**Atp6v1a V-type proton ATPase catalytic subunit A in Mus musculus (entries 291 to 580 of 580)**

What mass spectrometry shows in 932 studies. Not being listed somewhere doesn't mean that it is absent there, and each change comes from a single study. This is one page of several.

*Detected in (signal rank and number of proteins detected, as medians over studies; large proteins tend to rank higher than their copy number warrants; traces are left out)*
* spleen T cells | #820 of 3300 (1 study)
* cecal submucosal edema | #650 of 2100 (1 study)
* cornea | #450 of 1000 (2 studies, 380 to 530)
* ileum (Mus musculus with Schistosoma mansoni) | #470 of 1100 (1 study)
* hepatocytes | #1000 of 4900 (4 studies, 660 to 1200)
* diaphragm | #1100 of 6100 (1 study)
* right atrium | #1100 of 5500 (2 studies, 910 to 1200)
* glomerular endothelial cells | #930 of 4000 (1 study)
* lung tumor-derived cells | #630 of 1800 (1 study)
* granulosa cells | #850 of 3200 (1 study)
* aortic root | #750 of 2400 (1 study)
* colon enterocytes | #590 of 1500 (1 study)
* preCFU-E bone marrow progenitors | #1000 of 4400 (1 study)
* aortic arch | #670 of 1900 (2 studies, 150 to 1200)
* liver | #1100 of 4800 (86 studies, middle half 780 to 1300)
* mammary tumor cells | #800 of 2800 (2 studies, 760 to 850)
* left atrium | #1100 of 5300 (2 studies, 880 to 1400)
* heart left ventricle | #1100 of 4600 (4 studies, 550 to 1400)
* naive CD8+ T cells | #1100 of 4700 (2 studies, 870 to 1300)
* heart infarct border zone | #860 of 2900 (1 study)
* C2C12 myoblasts | #670 of 1700 (1 study)
* cardiac outflow tract | #1300 of 6200 (1 study)
* prostate | #900 of 3100 (2 studies, 810 to 990)
* lung endothelial cells | #490 of 900 (1 study)
* tail tendon | #790 of 2300 (1 study)
* quadriceps muscle | #920 of 3100 (3 studies, 420 to 1200)
* preMegE bone marrow progenitors | #1100 of 4200 (1 study)
* muscle | #1000 of 3500 (1 study)
* colon secretory progenitor cells | #580 of 1100 (1 study)
* soleus muscle | #1100 of 4200 (7 studies, 650 to 1400)
* activated T cells | #830 of 2300 (1 study)
* jejunum | #1200 of 4500 (4 studies, 640 to 2200)
* CT26 cells | #810 of 2100 (1 study)
* Pfa1 cells | #1100 of 4100 (1 study)
* lacrimal gland | #680 of 1500 (1 study)
* naive CD4+ T cells | #1100 of 3500 (4 studies, 740 to 1300)
* extensor digitorum longus muscle | #1000 of 3400 (2 studies, 900 to 1200)
* pre-B cells | #990 of 3000 (2 studies, 830 to 1100)
* colon absorptive progenitor cells | #730 of 1600 (1 study)
* Hepa 1-6 cells | #1400 of 6100 (2 studies, 370 to 2500)
* MH22a cells | #1500 of 6300 (1 study)
* small mesenteric artery | #610 of 1100 (1 study)
* cornea (Mus musculus with Homo sapiens) | #540 of 830 (1 study)
* muscle stem cells | #1500 of 5900 (2 studies, 1100 to 1800)
* middle cerebral artery | #630 of 1100 (1 study)
* heart | #1200 of 3900 (31 studies, middle half 990 to 1500)
* colonic mucus | #750 of 1500 (1 study)
* superior mesenteric artery | #970 of 2400 (1 study)
* flexor digitorum brevis muscle | #800 of 1700 (1 study)
* skeletal muscle fibers | #860 of 1800 (1 study)
* colon crypt stem cells | #810 of 1600 (1 study)
* muscle-tendon junction | #1200 of 3400 (1 study)
* skeletal muscle | #1200 of 3300 (15 studies, middle half 900 to 1300)
* left ventricle | #1400 of 4800 (5 studies, 860 to 1700)
* cortical projection neurons | #800 of 1400 (1 study)
* gastrocnemius muscle | #1300 of 3400 (5 studies, 580 to 1500)
* right ventricle | #1500 of 4900 (3 studies, 1100 to 1700)
* blood plasma | #930 of 1700 (2 studies, 710 to 1200)
* RIL-175 cells | #1000 of 1900 (1 study)
* induced regulatory T cells | #1500 of 3800 (1 study)
* primary hepatocytes | #1800 of 4900 (2 studies, 1300 to 2400)
* tibialis anterior muscle | #1200 of 2000 (3 studies, 620 to 1300)
* cardiomyocytes | #1700 of 3900 (2 studies, 1000 to 2300)
* Pfa1 embryonic fibroblasts | #1200 of 1900 (1 study)
* splenic CD4+ T cells | #1200 of 1700 (1 study)
* cerebrospinal fluid | #1400 of 1900 (3 studies, 440 to 1400)
* mammary xenograft tumor (Homo sapiens with Mus musculus) | #5100 of 8300 (1 study)

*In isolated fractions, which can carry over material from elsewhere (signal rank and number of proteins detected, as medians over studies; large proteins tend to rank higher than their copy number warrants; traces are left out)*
* hippocampus, FACS-sorted mossy fiber synaptosomes | #10 of 2400 (1 study)
* RAW264.7 cells, phagosomes | #16 of 2800 (1 study)
* bone marrow-derived macrophages, phagosomes | #18 of 2100 (1 study)
* cortical neuron neurites, neurites | #28 of 4500 (1 study)
* brain, synaptic vesicles | #24 of 3100 (1 study)
* kidney, integral membranes | #21 of 1700 (1 study)
* brain, synaptoneurosomes | #34 of 4300 (1 study)
* kidney, extracted fraction | #26 of 2300 (1 study)
* striatum synaptosomes, synaptosomes | #28 of 2500 (1 study)
* cortical neurons, membranes | #25 of 1900 (1 study)
* cortical neuron soma, soma | #51 of 5800 (1 study)
* brain, amyloid plaques | #17 of 610 (1 study)
* cerebral cortex, cytosol | #68 of 8200 (1 study)
* hippocampus, cytosol | #67 of 7800 (1 study)
* cerebral cortex, synaptosomes | #62 of 6400 (2 studies, 51 to 74)
* cerebral cortex, synaptoneurosomes | #60 of 5500 (2 studies, 34 to 85)
* synaptosomes | #39 of 2300 (2 studies, 38 to 40)
* hippocampus, synaptic membranes | #44 of 2900 (1 study)
* cerebral cortex, synaptic fraction | #35 of 1700 (1 study)
* spinal cord, insoluble fraction | #63 of 3800 (1 study)
* kidney, nuclear extract | #87 of 7200 (1 study)
* prefrontal cortex, synaptic membranes | #58 of 3100 (1 study)
* cerebellum, synaptic membranes | #59 of 3000 (1 study)
* striatum, synaptic membranes | #56 of 2700 (2 studies, 53 to 60)
* hippocampus, synaptosomes | #68 of 3900 (6 studies, 46 to 190)
* hippocampus, P2 membrane fraction | #59 of 2900 (1 study)
* brain, membranes | #67 of 3700 (4 studies, 35 to 110)
* MH-S cells, extracellular vesicles | #74 of 4300 (1 study)
* cerebral cortex, synaptic membranes | #41 of 1100 (1 study)
* forebrain, integral membranes | #54 of 1900 (1 study)
* cerebellar neurons, axons | #44 of 1100 (1 study)
* TKE2 cells, extracellular vesicles | #53 of 1200 (1 study)
* MIN6 cells, culture medium | #51 of 1100 (1 study)
* striatum, crude synaptosomes | #45 of 830 (1 study)
* hippocampus, soluble fraction | #63 of 1500 (1 study)
* brain, synaptosomes | #73 of 1800 (1 study)
* retina, membranes | #88 of 2600 (2 studies, 51 to 130)
* striatum, extracellular vesicles | #53 of 790 (1 study)
* striatum, synaptosomes | #130 of 4300 (2 studies, 51 to 200)
* brain, extracellular vesicles | #71 of 1300 (5 studies, 49 to 280)
* cortical neurons, axons | #70 of 1100 (1 study)
* gonadal white adipocytes, culture medium | #180 of 6900 (1 study)
* retina photoreceptor segments, photoreceptor segments | #120 of 3000 (1 study)
* retina outer nuclear layer, outer nuclear layer | #120 of 3200 (1 study)
* striatum, synaptic mitochondria | #72 of 1000 (1 study)
* bone marrow-derived dendritic cells, phagosomes | #120 of 2300 (1 study)
* brain, mitochondria | #120 of 2400 (3 studies, 68 to 330)
* inferior colliculus, synaptosome-enriched P2 fraction | #190 of 4700 (1 study)
* bone marrow-derived macrophages, culture medium | #97 of 1200 (1 study)
* placenta, extracellular vesicles | #110 of 1200 (1 study)
* cortical cultures, culture medium (Mus musculus with Human alphaherpesvirus 1) | #160 of 2600 (1 study)
* B16-F1 cells, extracellular vesicles | #130 of 1500 (1 study)
* bone marrow, cytoplasm | #290 of 7300 (1 study)
* hippocampus, plaque penumbra 2 | #73 of 440 (1 study)
* spleen, integral membranes | #170 of 2200 (1 study)
* macrophages, ribosomes | #140 of 1400 (1 study)
* primary myoblasts, cytoplasm | #260 of 3800 (1 study)
* GT1-7 cells, light organelle pellet | #260 of 3500 (1 study)
* lung, nuclear extract | #370 of 7400 (1 study)
* bone marrow neutrophils, neutrophil extracellular traps | #300 of 4600 (1 study)
* hippocampus, plaque penumbra 1 | #84 of 360 (1 study)
* Melan-a cells, culture medium | #140 of 850 (1 study)
* bone marrow-derived macrophages, extracellular vesicles | #140 of 830 (1 study)
* cortical cultures, culture medium | #240 of 2500 (1 study)
* dental epithelium, cytoplasm | #140 of 790 (1 study)
* bone marrow, membranes | #460 of 8500 (1 study)
* dermal microvascular endothelial cells, extracellular vesicles | #290 of 3300 (1 study)
* bone marrow neutrophils, neutrophil extracellular traps (Mus musculus with SFTS virus) | #330 of 4200 (1 study)
* B16-F10 cells, extracellular vesicles | #200 of 1500 (1 study)
* brain and spinal cord, myelin | #350 of 4400 (1 study)
* MC3T3-E1 cells, matrix vesicles | #210 of 1600 (1 study)
* lung, integral membranes | #250 of 2200 (1 study)
* Tm1 cells, culture medium | #170 of 940 (1 study)
* adipocytes, extracellular vesicles | #230 of 1800 (1 study)
* brain microvessels, microvascular fragments | #530 of 9100 (1 study)
* gastrocnemius muscle, soluble fraction | #370 of 4300 (1 study)
* RAW264.7 osteoclast-like cells, extracellular vesicles | #150 of 610 (1 study)
* neocortex, polysomes | #260 of 2000 (1 study)
* hepatic stellate cells, membranes | #390 of 3900 (1 study)
* SCLC cells, extracellular vesicles | #310 of 2300 (1 study)
* cancer-associated fibroblasts, culture medium | #380 of 3400 (1 study)
* intestine, integral membranes | #310 of 1900 (1 study)
* bone marrow c-Kit+ cells, culture medium | #230 of 1000 (1 study)
* frontal cortex, synaptosomes | #390 of 3000 (1 study)
* brain, nucleus | #410 of 3100 (1 study)
* kidney tubular epithelial cells, mitochondria | #280 of 1400 (1 study)
* intestinal organoids, mitochondria | #400 of 2700 (1 study)
* GT1-7 cells, mitochondria | #460 of 3400 (1 study)
* embryonic stem cells, cytosol | #460 of 3300 (1 study)
* neocortex, 80S ribosomes | #380 of 2200 (1 study)
* brain, myelin | #260 of 1000 (3 studies, 95 to 310)
* astrocytes, culture medium | #480 of 3400 (1 study)
* brain endothelial cells, culture medium | #370 of 2000 (1 study)
* small intestinal epithelial cells, membranes | #670 of 6400 (1 study)
* testis, 80S ribosomes | #310 of 1400 (1 study)
* B16-F1R2 cells, extracellular vesicles | #330 of 1500 (1 study)
* embryonic fibroblasts, cytoplasm | #380 of 2000 (1 study)
* lung, extracellular vesicles | #460 of 2600 (1 study)
* brain endothelial cells, extracellular vesicles | #630 of 4900 (1 study)
* J774 macrophages, light membranes | #530 of 3100 (1 study)
* kidney, mitochondria | #380 of 1600 (1 study)
* embryonic fibroblasts, membranes | #590 of 3700 (1 study)
* stem cells, chromatin | #640 of 4300 (1 study)
* mesothelial cells, membranes | #770 of 6000 (1 study)
* pancreatic cancer cells, culture medium | #550 of 2800 (1 study)
* reprogrammed hepatocytes, culture medium | #420 of 1700 (1 study)
* liver, post-nuclear supernatant | #650 of 3800 (1 study)
* T-cell blasts, exosomes | #600 of 3100 (1 study)
* C2C12 cells, nucleus | #830 of 5800 (1 study)
* mesothelial cells, cytosol | #720 of 4200 (1 study)
* hepatic stellate cells, cytosol | #630 of 3100 (1 study)
* C2C12 cells, cytoplasm | #950 of 6900 (1 study)
* pancreas, soluble fraction | #740 of 4000 (1 study)
* small intestinal epithelial cells, cytosol | #860 of 4900 (1 study)
* brown adipose tissue, mitochondria | #820 of 4300 (1 study)
* lung, insoluble fraction | #560 of 2000 (1 study)
* brain, pericentric heterochromatin | #680 of 2800 (1 study)
* liver, nuclear extract | #1000 of 6500 (1 study)
* iKras PDAC cells, OOPS organic phase | #660 of 2600 (1 study)
* embryonic stem cells, nucleus | #990 of 5400 (2 studies, 750 to 1200)
* liver, cytoplasm | #1100 of 6600 (1 study)
* heart, membranes | #1000 of 4900 (1 study)
* E0771 LM2 cells, plasma membrane | #840 of 3300 (1 study)
* T-cell blasts, T-cell immunological synaptosomes | #840 of 3300 (1 study)
* 9091 pancreatic cancer cells, culture medium | #820 of 2700 (1 study)
* primary hepatocytes, culture medium | #850 of 2900 (1 study)
* heart left ventricle, soluble fraction | #1100 of 3800 (1 study)

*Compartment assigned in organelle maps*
* cytoplasm | liver

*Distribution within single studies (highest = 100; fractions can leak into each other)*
* telencephalon 100, cerebellum 74, kidney 54, skeletal muscle 45, down to spleen 34
* brain 100, kidney 70, liver 18
* kidney 100, lung 44, spleen 20, thymus 19
* cultured microglia 100, BV-2 cells 87, microglia 14
* brain 100, kidney 78, liver 22
* brain 100, kidney 61, lung 15, bone marrow 13, down to heart 5
* dorsal spinal cord 100, sciatic nerve 45, paw skin 33, dorsal root ganglion 28
* fractions of neural stem cells: cytosol 100, whole 52, nucleus 14
* cone photoreceptors 100, rod photoreceptors 98, retina 33
* fractions of 4T1 cells: 2800 g pellet 100, blebbisomes 79, large extracellular vesicles 79, small extracellular vesicles 57, down to motile vesicles 34

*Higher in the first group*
* secreted proteins in concentrated culture supernatant of mouse 9091 pancreatic cancer cells | trametinib plus nintedanib (3 days) vs untreated | 1.5× (n=3)
* secreted proteins in concentrated culture supernatant of mouse 9091 pancreatic cancer cells | trametinib plus nintedanib (7 days) vs untreated | 1.9× (n=3)
* aorta arch of adult male Ldlr-/- mice | high-fat diet vs normal chow diet | 3.4× (n=5)
* aorta segments of adult male Apoe-/- mice | angiotensin II infusion vs saline | 1.7× (n=48)
* aorta segments of adult male Ldlr-/- mice | angiotensin II infusion vs saline | 1.6× (n=48)
* aorta of Ldlr-deficient mice | high-fat diet vs regular chow diet, 3 months | 2.8× (n=4)
* aorta of Ldlr-deficient mice | high-fat diet vs regular chow diet, 6 months | 4.9× (n=4)
* membrane fraction of bone marrow cells from INR leukemic mice co-cultured with bone marrow endothelial cells | Compound 27 Elovl1 inhibitor (7 days) vs vehicle | 1.8× (n=3)
* brain of C57BL/6J mice | 4 weeks vs 1 week of age | 2.4× (n=9)
* crude mitochondrial fraction from brown adipose tissue of adult mice | cold (6 °C) for 7 days vs thermoneutrality (30 °C) | quantified only in cold 7 d (n=3)
* decellularized extracellular matrix of colon from mice | DSS colitis day 10 vs healthy | 1.8× (n=5)
* cultured mouse cells with mutant ZNG1 vs cultured mouse cells with wild-type ZNG1 | ZNG1 mutant vs wild type, both with Beng50 | 1.6× (n=4)
* epididymal visceral white adipose tissue of mice | 8 weeks high-fat diet vs 8 weeks regular chow | 3.1× (n=5)
* epididymal visceral white adipose tissue of mice | 4 weeks high-fat diet then 4 weeks chow vs 8 weeks regular chow | 3.4× (n=5)
* medium conditioned for 24 h by gonadal white adipose tissue adipocytes from high-fat-diet-fed mice | medium from Atg7 knockout adipocytes vs medium from wild type adipocytes, both on high-fat diet | 1.6× (n=4)
* heart of young mice | cardiac-specific Cox10 knockout vs wild type | 1.3× (n=5)
* neutrophils differentiated from mouse Hoxb8 cells for 4 days vs mouse Hoxb8 cell-derived progenitors, before differentiation | day 4 neutrophils vs day 0 progenitors, control cells | 3.8× (n=3)
* kidney of C57BL/6J mice | 4 weeks vs 1 week of age | 2.3× (n=10)
* whole lenses of postnatal day 30 C57BL/6J mice vs whole lenses of postnatal day 1 C57BL/6J mice | postnatal day 30 vs postnatal day 1, wild type | 1.3× (n=3)
* liver of LAP-tTA/tetO-MYC mice | MYC-driven hepatocellular carcinoma (MYC on) vs normal liver (MYC off) | 4.2× (n=9)
* livers of adult female mice after 24 h fasting | hepatocyte Tsc1 knockout vs wild type | 1.4× (n=4)
* livers of adult female mice after 24 h fasting | hepatocyte Tsc1 knockout with RagA GTP vs wild type | 1.4× (n=4)
* liver of Ldlr-deficient mice | high-fat diet vs regular chow diet, 6 months | 1.8× (n=6)
* liver of mice | liver-specific Lonp1 knockout vs wild type | 2× (n=3)
* cytoplasmic fraction of livers from 3-month-old C57BL/6 mice | hepatocyte-specific Atg7 knockout vs control | 2.1×
* cytoplasmic fraction of livers from 3-month-old C57BL/6 mice | hepatocyte Atg7 knockout with p62 S351A vs control | 1.8×
* matrix vesicles isolated from extracellular matrix of MC3T3-E1 mouse osteoblast cultures | day 21 vs day 7 of osteogenic differentiation | 1.4× (n=3)
* mouse embryonic fibroblast (MEF) cells | osmotic stress (sucrose 450 mosm/L, 24 h) vs control medium, both mock transfected | 1.8× (n=5)
* mouse embryonic fibroblast (MEF) cells | osmotic stress (sucrose 450 mosm/L, 24 h) vs control medium, both Bpgm knockdown | 1.7× (n=5)
* CD11b-positive microglia isolated from cerebrum of mice | APP NL-G-F knock-in vs wild type, 12 months old | 1.6× (n=3)
* oocytes isolated from mouse ovaries | postnatal day 15 vs day 10 | 1.9× (n=6)
* back skin of adult mice | imiquimod with vehicle gel vs vehicle gel only | 1.8× (n=6)
* testis of 11-month-old male mice | human aromatase overexpression (AROM+) vs wild type | 1.9× (n=3)
* visceral white adipose tissue of adult male C57BL/6 mice | high-fat diet vs control diet | 1.7× (n=6)

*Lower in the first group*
* conditioned medium of lethally irradiated mouse 3T3-J2 fibroblast feeder cells | low-quality vs standard-quality feeder layer, medium at 6 h | 5.4× (n=3)
* conditioned medium of lethally irradiated mouse 3T3-J2 fibroblast feeder cells | low-quality vs standard-quality feeder layer, medium at 16 h | 2.3× (n=3)
* bone marrow-derived macrophages from C57BL/6 mice differentiated in culture with M-CSF | PGN4.9 nanoadjuvant vs no nanoadjuvant, in IL-4-polarised macrophages | 1.5× (n=3)
* sorted CD45-intermediate B220-intermediate IgM-negative pro- and pre-B cell precursors from bone marrow of mice | leukemia with homozygous mutant IL7R vs control pro/pre-B cells | 1.5× (n=3)
* myelin purified from brains of mice | Fa2h knockout vs wild type, at 13 months of age | 1.9× (n=3)
* EpCAM+ colonic epithelial cells sorted from distal colon of C57BL/6 mice | wild-type C. rodentium-attached cells (6 dpi) vs uninfected | 1.5× (n=3)
* EpCAM+ colonic epithelial cells sorted from distal colon of C57BL/6 mice | CRM12 C. rodentium-attached cells (6 dpi) vs uninfected | 1.3× (n=3)
* mouse embryonic fibroblasts and early iPSC colonies during reprogramming with Yamanaka factors | CYLD-deficient vs wild-type, day 4 of reprogramming | 1.5× (n=3)
* mouse embryonic stem cells (E14TG2a) differentiated towards epiblast-like cells | 72 h of epiblast-like cell induction vs untreated | 1.6× (n=4)
* intestinal epithelial cells isolated from the colon of mice | wild-type Citrobacter rodentium infection vs uninfected | 1.4× (n=2)
* kidney of adult mice | unilateral ureteral obstruction vs sham operation | 2.9× (n=5)
* cytoplasmic fraction of livers from 3-month-old C57BL/6 mice | p62 T352A knock-in vs p62 wild type, both with hepatocyte Atg7 knockout | 1.5×
* allograft tumors of mouse melanoma cells grown in C57BL/6 mice | Ndufs4 knockout vs non-targeting control | 1.4× (n=4)
* purified monocytic myeloid-derived suppressor cells differentiated ex vivo from bone marrow of C57BL/6 mice vs ex vivo differentiated bone marrow-derived myeloid cells of C57BL/6 mice cultured in B16F0-MCSF conditioned medium | monocytic MDSC vs TAM | 2.1× (n=3)

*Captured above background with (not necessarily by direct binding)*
* affinity pull-downs from cultured mouse cells | TUBA4A pull-down vs GFP alone | 3.7× (n=8)
* co-immunoprecipitates from cultured mouse hippocampal neurons (DIV 20) | alpha-adducin pull-down vs control IgG | quantified only in adducin bait (n=2)
* anti-HA pull-downs from SV40-immortalized mouse embryonic fibroblasts | HA-ATP6V1B2 pull-down vs empty vector control | 34× (n=4)
* anti-HA pull-downs from immortalized mouse embryonic fibroblasts | LysoTag lysosome IP vs mock IP, wild-type VPS35 | 25× (n=6)
* anti-HA pull-downs from immortalized mouse embryonic fibroblasts | LysoTag lysosome IP vs mock IP, VPS35 D620N | 27× (n=6)
* anti-HA pull-downs from homozygous VPS35 D620N knock-in mouse embryonic fibroblasts | LysoTag lysosome IP vs mock IP | 16× (n=6)
* streptavidin pull-downs from medial forebrain bundle of adult mice with APEX2 expressed in dopaminergic neurons | APEX2 labeling vs APEX2-negative control | 2.1× (n=4)
* streptavidin pull-downs from mouse N2a cells stably expressing myc-APEX2-CCNF | APEX2-CCNF biotinylation with biotin-phenol vs without biotin-phenol | 3.3× (n=3)
* anti-HA lysosome immunoprecipitates from mouse Neuro-2a neuroblastoma cells | TMEM192-3xHA anti-HA LysoIP vs untagged background, cells without human APOE | 17× (n=3)
* anti-HA lysosome immunoprecipitates from mouse Neuro-2a neuroblastoma cells | TMEM192-3xHA anti-HA LysoIP vs untagged background, cells expressing human APOE3 | 22× (n=3)
* anti-HA lysosome immunoprecipitates from mouse Neuro-2a neuroblastoma cells | TMEM192-3xHA anti-HA LysoIP vs untagged background, cells expressing human APOE4 | 29× (n=3)
* streptavidin pull-downs from plantar paw skin of adult mice fed biotin water | Advillin-Cre TurboID vs Cre-negative control, both given biotin water | 3.8× (n=9)
* streptavidin pull-downs from striatum of adult mice with APEX2 expressed in dopaminergic neurons | APEX2 labeling vs APEX2-negative control | 12× (n=4)

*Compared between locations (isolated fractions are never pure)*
* extracellular vesicles from mouse 4T1 breast cancer cells | MoVes vs large EVs | 2.7× lower (n=3)
* Mus musculus | brain capillary fraction vs whole brain lysate | 3.6× lower (n=4)
* Mus musculus | isolated brain endothelial cells vs full brain tissue | 6.2× lower (n=4)
* Salmonella-infected cecal mucosa of adult C57BL/6 mice, laser-capture microdissected, day 3 after infection | FnBPA5-positive vs FnBPA5-negative regions | 2.5× higher (n=4)
* Mus musculus | secretory progenitors and deep crypt secretory cells vs stem cells | 1.7× higher (n=3)
* Mus musculus | dorsal spinal cord vs dorsal root ganglia | 3.5× higher (n=6)
* Mus musculus | kidney vs brain | 1.5× lower (n=2)
* Mus musculus | kidney vs brain | 1.3× lower (n=2)
* Mus musculus nuclear extract | kidney vs liver, ZT4 | 13× higher (n=3)
* Mus musculus nuclear extract | kidney vs liver, ZT7 | 15× higher (n=3)
* Mus musculus nuclear extract | kidney vs liver, ZT10 | 15× higher (n=3)
* heart tissue of mice | left atrium vs left ventricle | 1.6× higher (n=3)
* Mus musculus | liver vs kidney | 1.4× lower (n=4)
* Mus musculus | liver vs brain | 5.7× lower (n=2)
* Mus musculus | liver vs brain | 4.6× lower (n=2)
* Mus musculus | lung vs kidney | 2.7× lower (n=3)
* Mus musculus membranes | lung vs liver | 3× higher (n=3)
* Mus musculus nuclear extract | lung vs liver, ZT7 | 3.9× higher (n=3)
* mouse neural stem cells | nucleus vs whole cell input | 3.6× lower (n=4)
* mouse neural stem cells | nucleus vs cytosol | 7× lower (n=4)
* Mus musculus | podocytes vs endothelial cells | 1.7× higher (n=5)
* Mus musculus T-cell blasts | exosomes vs parental cell lysate | 1.6× higher (n=3)
* Mus musculus | telencephalon vs cerebellum | 1.3× higher (n=4)

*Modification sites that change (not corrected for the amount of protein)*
* Y464 phosphotyrosine (P50516): mouse NMuMG mammary epithelial cells stably expressing the indicated construct | Fgfr2 lacking exon 18 vs full-length Fgfr2 | 3.8× higher (n=3)